**BT_0836 endopeptidase La, Bacteroides thetaiotaomicron**

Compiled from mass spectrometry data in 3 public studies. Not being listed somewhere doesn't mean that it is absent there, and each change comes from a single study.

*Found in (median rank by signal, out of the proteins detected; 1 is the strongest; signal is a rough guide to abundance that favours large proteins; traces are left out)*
* cultured cells | #700 of 2100 (2 studies, 610 to 780)
* cultured cells (Bacteroides thetaiotaomicron with Agathobacter rectalis) | #800 of 2000 (1 study)

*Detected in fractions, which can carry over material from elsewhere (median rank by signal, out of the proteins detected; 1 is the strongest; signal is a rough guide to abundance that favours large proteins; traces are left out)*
* cultured cells, membranes | #690 of 3200 (1 study)

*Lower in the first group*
* whole cells of Bacteroides thetaiotaomicron VPI-5482 | rokA deletion in ppGpp0 background vs ppGpp0 alone | 2.1x (n=6)